== CSN6 COP9 signalosome complex subunit 6, Drosophila melanogaster ==

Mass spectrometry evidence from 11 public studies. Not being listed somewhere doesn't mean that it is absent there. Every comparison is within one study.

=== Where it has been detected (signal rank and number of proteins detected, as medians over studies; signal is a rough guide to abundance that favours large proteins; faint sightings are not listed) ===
* preblastoderm embryo extract — no. 810 of 2500 (1 study)
* testis — no. 1700 of 5700 (1 study)
* S2 cells (Drosophila melanogaster with Cricket paralysis virus) — no. 930 of 1400 (1 study)
* S2 cells — no. 930 of 1400 (1 study)
* prepupa — no. 2400 of 6900 (1 study)
* whole body — no. 2200 of 4900 (2 studies, 1800 to 2600)
* larva — no. 2200 of 5100 (2 studies, 2000 to 2500)
* S2R+ cells — no. 2100 of 4200 (1 study)
* head — no. 2500 of 5300 (3 studies, 1800 to 2600)

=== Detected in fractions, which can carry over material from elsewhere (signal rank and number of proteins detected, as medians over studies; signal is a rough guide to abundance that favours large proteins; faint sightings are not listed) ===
* L2-4 cells, cytoplasm — no. 770 of 3300 (1 study)
* L2-4 cells, membranes — no. 1100 of 3900 (1 study)
* L2-4 cells, soluble nuclear extract — no. 1100 of 3800 (1 study)